**Drosophila melanogaster CG2118, isoform A (CG2118)**

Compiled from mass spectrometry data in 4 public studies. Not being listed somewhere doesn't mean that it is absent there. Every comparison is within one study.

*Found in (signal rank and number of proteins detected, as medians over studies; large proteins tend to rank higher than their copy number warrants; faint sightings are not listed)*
  trachea; rank 440 of 700 (1 study)
  whole body; rank 1200 of 3100 (1 study)
  midgut; rank 940 of 1400 (1 study)
  S2R+ cells; rank 2000 of 4200 (1 study)

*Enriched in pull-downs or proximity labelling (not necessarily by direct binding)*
  Golgi Mgat2-TurboID vs cytosolic V5-TurboID labeling, in NeutrAvidin pull-downs of biotinylated proteins from fat body of Drosophila melanogaster larvae 6 h after wing imaginal disc ablation: 12× (n=3)
  ER BirA*G3-ER vs cytosolic V5-TurboID labeling, in NeutrAvidin pull-downs of biotinylated proteins from fat body of Drosophila melanogaster larvae 6 h after wing imaginal disc ablation: 26× (n=3)
  Golgi Mgat2-TurboID vs cytosolic V5-TurboID labeling, in NeutrAvidin pull-downs of biotinylated proteins from fat body of Drosophila melanogaster larvae 0 h after wing imaginal disc ablation: 14× (n=3)
  ER BirA*G3-ER vs cytosolic V5-TurboID labeling, in NeutrAvidin pull-downs of biotinylated proteins from fat body of Drosophila melanogaster larvae 0 h after wing imaginal disc ablation: 22× (n=3)